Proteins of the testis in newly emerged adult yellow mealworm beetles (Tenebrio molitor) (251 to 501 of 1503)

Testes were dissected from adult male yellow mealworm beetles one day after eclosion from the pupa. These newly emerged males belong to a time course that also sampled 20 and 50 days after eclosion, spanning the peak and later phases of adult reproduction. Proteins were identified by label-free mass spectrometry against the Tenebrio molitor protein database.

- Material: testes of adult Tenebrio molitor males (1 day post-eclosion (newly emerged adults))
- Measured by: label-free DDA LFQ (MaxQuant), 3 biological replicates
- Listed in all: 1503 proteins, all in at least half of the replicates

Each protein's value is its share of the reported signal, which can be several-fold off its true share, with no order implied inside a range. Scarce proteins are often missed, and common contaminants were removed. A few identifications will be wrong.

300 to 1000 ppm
XP_068892314.1 (mitochondrial import receptor subunit TOM20 homolog); XP_068892514.1 (small ribosomal subunit protein eS28); XP_068892816.1 (tubulin polymerization-promoting protein homolog); XP_068892928.1 (trichohyalin isoform X8); XP_068893000.1 (maternal protein exuperantia-1); XP_068893197.1 (glutathione S-transferase 1-like); XP_068893324.1 (enolase-phosphatase E1-like); XP_068893371.1 (deoxyuridine 5-triphosphate nucleotidohydrolase); XP_068893435.1 (NADH dehydrogenase [ubiquinone] iron-sulfur protein 3, mitochondrial); XP_068893502.1 (proteasome subunit alpha type-5); XP_068893515.1 (ejaculatory bulb-specific protein 3-like); XP_068893516.1 (ejaculatory bulb-specific protein 3-like); XP_068893754.1 (ATP synthase subunit alpha, mitochondrial); XP_068893848.1 (NADH dehydrogenase [ubiquinone] iron-sulfur protein 4, mitochondrial); XP_068894293.1 (inactive selenide, water dikinase-like protein).
XP_068894405.1 (death-associated protein 1); XP_068894452.1 (large ribosomal subunit protein uL14); XP_068894532.1 (NSFL1 cofactor p47-like); XP_068894540.1 (transitional endoplasmic reticulum ATPase TER94); XP_068894570.1 (flavin reductase (NADPH)); XP_068894598.1 (eukaryotic translation initiation factor 3 subunit J); XP_068894607.1 (eukaryotic translation elongation factor 2); XP_068894631.1 (V-type proton ATPase subunit G); XP_068894799.1 (phospholipase A1 VesT1.02-like); XP_068894874.1 (NADH dehydrogenase [ubiquinone] 1 beta subcomplex subunit 9); XP_068894935.1 (far upstream element-binding protein 3 isoform X8); XP_068895136.1 (protein lingerer isoform X4); XP_068895299.1 (uncharacterized protein); XP_068895491.1 (charged multivesicular body protein 4); XP_068895664.1 (piwi-like protein Siwi).
XP_068895824.1 (26S proteasome regulatory subunit 6A-B); XP_068896102.1 (15-hydroxyprostaglandin dehydrogenase); XP_068896114.1 (galectin-4-like isoform X2); XP_068896246.1 (ras-like GTP-binding protein Rho1 isoform X2); XP_068896441.1 (uncharacterized protein); XP_068896457.1 (polyadenylate-binding protein 2 isoform X3); XP_068896631.1 (enolase); XP_068896865.1 (dihydrolipoyl dehydrogenase, mitochondrial); XP_068897321.1 (aminoacylase-1-like); XP_068897500.1 (uncharacterized protein); XP_068897894.1 (calcium-transporting ATPase sarcoplasmic/endoplasmic reticulum type isoform X2); XP_068897994.1 (leupaxin isoform X5); XP_068898055.1 (protein SET-like); XP_068898209.1 (uncharacterized protein); XP_068898578.1 (endoplasmin).
XP_068898686.1 (V-type proton ATPase subunit B); XP_068898754.1 (uncharacterized protein); XP_068899078.1 (tetratricopeptide repeat protein 1); XP_068899155.1 (serine/threonine-protein phosphatase 2A 65 kDa regulatory subunit A alpha isoform-like isoform X2); XP_068899261.1 (UBX domain-containing protein 1-like); XP_068899381.1 (glutamine synthetase 2 cytoplasmic-like); XP_068899623.1 (titin); XP_068899952.1 (fatty acid-binding protein, muscle isoform X4); XP_068900141.1 (peroxisomal biogenesis factor 19); XP_068900156.1 (enhancer of rudimentary homolog); XP_068900590.1 (phenoloxidase 1); XP_068900797.1 (sex-lethal homolog); XP_068901187.1 (uncharacterized protein); XP_068901404.1 (mitochondrial-processing peptidase subunit beta); XP_068901552.1 (malate dehydrogenase, mitochondrial).
XP_068901626.1 (protein windbeutel); XP_068901630.1 (ran-specific GTPase-activating protein-like); XP_068901633.1 (protein phosphatase inhibitor 2-like); XP_068901655.1 (lactoylglutathione lyase); XP_068902434.1 (dynein light chain 1, cytoplasmic); XP_068902577.1 (lysosomal alpha-mannosidase-like); XP_068902782.1 (uncharacterized protein); XP_068903077.1 (dynein axonemal assembly factor 6); XP_068903094.1 (uncharacterized protein); XP_068903246.1 (methionine-R-sulfoxide reductase B1 isoform X2); XP_068903327.1 (ubiquitin-conjugating enzyme E2 variant 2); XP_068903402.1 (uncharacterized protein); XP_068903519.1 (inosine triphosphate pyrophosphatase); XP_068903577.1 (uncharacterized protein); XP_068903845.1 (collagen alpha-2(IV) chain).
XP_068903886.1 (protein LZIC-like); XP_068905415.1 (cysteine-rich protein 1-like); XP_068905457.1 (nuclear migration protein nudC); XP_068905499.1; XP_068905766.1 (spermine oxidase-like); XP_068905944.1 (ubiquilin-1-like); XP_068905994.1 (NADH dehydrogenase [ubiquinone] 1 subunit C2); XP_068906001.1 (cytochrome b-c1 complex subunit 2, mitochondrial); XP_068906054.1 (heat shock 70 kDa protein 4 isoform X2); XP_068906363.1 (eukaryotic translation initiation factor eIF1); XP_068906462.1 (caprin homolog); XP_068906604.1 (golgin subfamily A member 6-like protein 26 isoform X1); XP_068906621.1 (uncharacterized protein Mf isoform X1); XP_068906802.1 (uncharacterized protein vir-1); XP_068906822.1 (RNA-binding protein Rsf1).
XP_068906911.1 (uncharacterized protein); XP_068906969.1 (uncharacterized protein); XP_068907122.1 (RIB43A-like with coiled-coils protein 2); XP_068907160.1 (glutathione S-transferase 1-like); XP_068907248.1 (uncharacterized protein); XP_068907305.1 (26S proteasome regulatory subunit 6B); XP_068907427.1 (large ribosomal subunit protein eL31); XP_068907556.1 (radial spoke head 1 homolog); XP_068907585.1 (calnexin-like); XP_068907633.1 (vesicle-associated membrane protein-associated protein B/C isoform X2); XP_068907708.1 (RING-box protein 1A); XP_068907847.1 (barrier-to-autointegration factor); XP_068908143.1 (mitochondrial import inner membrane translocase subunit Tim8); XP_068908245.1 (ubiquitin thioesterase otubain-like); XP_068908288.1 (myosin regulatory light chain sqh).
XP_068908362.1 (ubiquitin-fold modifier 1 isoform X2); XP_068908399.1 (T-complex protein 1 subunit epsilon); XP_068908528.1 (S-phase kinase-associated protein 1); XP_068908802.1 (prefoldin subunit 2); XP_068909042.1 (prefoldin subunit 3-like); XP_068909145.1 (glutamine synthetase-like); XP_068909243.1 (acidic leucine-rich nuclear phosphoprotein 32 family member A); XP_068909373.1 (uncharacterized protein); XP_068909378.1 (alpha-amylase); XP_068909390.1 (dnaJ homolog subfamily A member 1); XP_068909673.1 (peroxiredoxin-4-like); XP_068909722.1 (inorganic pyrophosphatase isoform X2); XP_068909935.1 (probable pseudouridine-5-phosphatase isoform X2); XP_068909991.1 (glutaredoxin 3); XP_068910193.1 (cytochrome b5).
XP_068910194.1 (turripeptide Lol9.1-like); XP_068910256.1 (uncharacterized protein); XP_068910502.1 (elongin-B); XP_068910513.1 (troponin T, skeletal muscle-like isoform X1); XP_068910727.1 (sorting nexin-12); XP_068911023.1 (glucosidase 2 subunit beta); XP_068911077.1 (phenoloxidase-activating factor 2-like); XP_068911447.1 (pyruvate kinase-like isoform X3); XP_068911457.1 (cleavage stimulation factor subunit 2 isoform X5); XP_068911696.1 (eukaryotic translation initiation factor 4B-like isoform X1); XP_068911740.1 (uncharacterized protein); XP_068911989.1 (33 kDa inner dynein arm light chain, axonemal isoform X2); XP_068912264.1 (cathepsin L1-like); XP_068912310.1 (uncharacterized protein); XP_068912909.1 (transferrin).
XP_068912990.1 (heterogeneous nuclear ribonucleoprotein 27C isoform X3); XP_068913211.1 (venom allergen 5-like); XP_068913254.1 (glyceraldehyde-3-phosphate dehydrogenase 2-like); XP_068913335.1 (hexamerin-like); XP_068913336.1 (hexamerin-like); XP_068913549.1 (uncharacterized protein mRpL12); XP_068913555.1 (uncharacterized protein); XP_068913556.1 (uncharacterized protein); XP_068913606.1 (uncharacterized protein); XP_068913691.1 (thioredoxin domain-containing protein 9); XP_068914154.1 (titin-like); XP_068914194.1 (uncharacterized protein); XP_068914408.1 (cytochrome c oxidase subunit 6A, mitochondrial); XP_068914590.1 (ATP synthase subunit d, mitochondrial-like); XP_068914660.1 (uncharacterized protein).
XP_068914665.1 (uncharacterized protein); XP_068914934.1 (myosin heavy chain, non-muscle isoform X2); XP_068915195.1 (small ribosomal subunit protein uS10 isoform X2); XP_068915756.1 (cilia- and flagella-associated protein 276); XP_068915766.1 (uncharacterized protein); XP_068916008.1 (ras-related protein Rab6 isoform X2); XP_068916575.1 (small glutamine-rich tetratricopeptide repeat-containing protein alpha-like isoform X2); XP_068916687.1 (SERPINE1 mRNA-binding protein 1-like isoform X4); XP_068916689.1 (uncharacterized protein); XP_068916698.1 (filamin-A isoform X6); XP_068916735.1 (acetyl-CoA acetyltransferase, cytosolic); XP_068917409.1 (huntingtin-interacting protein K); XP_068917545.1 (electron transfer flavoprotein subunit alpha, mitochondrial); XP_068917715.1 (very low-density lipoprotein receptor-like isoform X3); XP_068917773.1 (ankyrin-2-like).
XP_068918060.1 (venom allergen 5-like); XP_068918123.1 (MICOS complex subunit MIC19); XP_068918179.1 (cytochrome b-c1 complex subunit Rieske, mitochondrial-like); XP_068918401.1 (gamma-soluble NSF attachment protein-like); XP_068918438.1 (probable prefoldin subunit 4).

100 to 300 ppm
XP_068892670.1 (uncharacterized protein PF3D7_1120000 isoform X2); XP_068893010.1 (protein seele); XP_068893159.1 (B1 protein-like); XP_068893170.1 (mitochondrial intermembrane space import and assembly protein 40-B); XP_068893578.1 (protein phosphatase 1A isoform X2); XP_068894047.1 (uncharacterized protein); XP_068894084.1 (glycine cleavage system H protein, mitochondrial isoform X2); XP_068894514.1 (LIM and SH3 domain protein F42H10.3); XP_068894528.1 (AMP deaminase 2 isoform X5); XP_068894573.1 (elongin-C); XP_068895233.1 (GRIP and coiled-coil domain-containing protein 2-like); XP_068895812.1 (acylphosphatase-1-like).
XP_068896418.1 (P-granule-associated novel protein 1-like); XP_068896439.1 (ADP,ATP carrier protein 1-like); XP_068896704.1 (small ribosomal subunit protein uS7); XP_068896706.1 (uncharacterized protein); XP_068896911.1 (NECAP-like protein CG9132); XP_068897281.1 (27 kDa hemolymph protein-like); XP_068897733.1 (uncharacterized protein); XP_068897834.1 (4-aminobutyrate aminotransferase, mitochondrial-like); XP_068898047.1 (ADP-ribosylation factor 1); XP_068898417.1 (GTP-binding nuclear protein Ran); XP_068898653.1 (alpha-endosulfine); XP_068898926.1 (4-hydroxybutyrate coenzyme A transferase).
XP_068898951.1 (uncharacterized protein); XP_068900035.1 (protein unc-119 homolog); XP_068900052.1 (eukaryotic translation initiation factor 4H-like isoform X2); XP_068900054.1 (vacuolar protein sorting-associated protein 37B); XP_068902638.1 (dnaJ homolog shv); XP_068903141.1 (protein LSM14 homolog car-1 isoform X1); XP_068903453.1 (endocuticle structural glycoprotein SgAbd-2-like); XP_068903510.1 (adenylate kinase isoenzyme 1-like isoform X2); XP_068903521.1 (uncharacterized protein); XP_068903545.1 (basement membrane-specific heparan sulfate proteoglycan core protein isoform X5); XP_068903805.1 (chromosome partition protein Smc-like); XP_068903809.1 (eukaryotic translation initiation factor 4E-1A-like).
XP_068904059.1 (integral membrane protein 2B); XP_068904169.1 (S-formylglutathione hydrolase); XP_068905017.1 (uncharacterized protein); XP_068905545.1 (signal transducing adapter molecule 1 isoform X2); XP_068906454.1 (T-complex protein 1 subunit delta); XP_068906902.1 (FK506-binding protein 59); XP_068906912.1 (uncharacterized protein); XP_068907875.1 (mitochondrial import inner membrane translocase subunit Tim9); XP_068908501.1 (protein kinase C and casein kinase substrate in neurons protein 1 isoform X1); XP_068908932.1 (heterogeneous nuclear ribonucleoprotein Q isoform X4); XP_068908948.1 (aldehyde dehydrogenase, mitochondrial); XP_068909531.1 (small ribosomal subunit protein uS19).
XP_068910060.1 (ferritin light chain); XP_068910133.1 (T-complex protein 1 subunit beta); XP_068910536.1 (glutamate dehydrogenase, mitochondrial-like); XP_068911083.1 (phenoloxidase-activating factor 2-like); XP_068911160.1 (hexokinase type 2-like isoform X4); XP_068911573.1 (aminoacyl tRNA synthase complex-interacting multifunctional protein 1 isoform X2); XP_068911704.1 (E3 ubiquitin-protein ligase Iruka isoform X2); XP_068911937.1 (AN1-type zinc finger protein 6); XP_068912168.1 (B1 protein-like); XP_068912175.1 (sphingomyelin phosphodiesterase-like); XP_068912608.1 (3-hydroxyisobutyryl-CoA hydrolase, mitochondrial isoform X2); XP_068912633.1 (uncharacterized protein).
XP_068912855.1 (cytochrome b-c1 complex subunit Rieske, mitochondrial-like); XP_068913345.1 (bifunctional methylenetetrahydrofolate dehydrogenase/cyclohydrolase, mitochondrial isoform X3); XP_068913376.1 (aldo-keto reductase family 1 member B1-like); XP_068913743.1 (uncharacterized protein); XP_068914140.1 (RNA-binding protein lark isoform X2); XP_068914225.1 (probable aconitate hydratase, mitochondrial); XP_068914233.1 (putative leucine-rich repeat-containing protein DDB_G0290503); XP_068914497.1 (puromycin-sensitive aminopeptidase); XP_068914744.1 (protein HGV2); XP_068914831.1 (ADP-ribose pyrophosphatase, mitochondrial); XP_068914987.1 (NADH-ubiquinone oxidoreductase 75 kDa subunit, mitochondrial); XP_068915095.1 (BAG domain-containing protein Samui-like isoform X2).
XP_068915149.1 (uncharacterized protein); XP_068915263.1 (U6 snRNA-associated Sm-like protein LSm7); XP_068915450.1 (rutC family protein UK114); XP_068916125.1 (ubiquilin-1); XP_068917165.1 (proteoglycan 4-like isoform X4); XP_068917960.1 (methanethiol oxidase); XP_068918151.1 (nucleoside diphosphate kinase); XP_068918377.1 (mitochondrial import inner membrane translocase subunit Tim13); YP_009050078.1 (cytochrome c oxidase subunit II (mitochondrion)).